HMG20A High mobility group protein 20A, Gallus gallus [Q5ZKF4]

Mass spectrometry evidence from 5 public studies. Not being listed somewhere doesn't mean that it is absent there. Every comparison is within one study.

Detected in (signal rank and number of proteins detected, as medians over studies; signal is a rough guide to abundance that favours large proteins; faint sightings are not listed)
- brain: #2000 of 6300 (1 study)
- chondrogenic micromass culture: #2300 of 5900 (1 study)
- bursa of Fabricius (Gallus gallus with Reticuloendotheliosis virus): #2400 of 5600 (1 study)
- DT40 cells: #3100 of 6100 (1 study)

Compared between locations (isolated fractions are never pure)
- migrasomes (collagen) vs cell body, in Gallus gallus embryo cells: 1.8× lower (n=3)
- migrasomes (trypsin) vs cell body, in Gallus gallus embryo cells: 1.6× lower (n=2)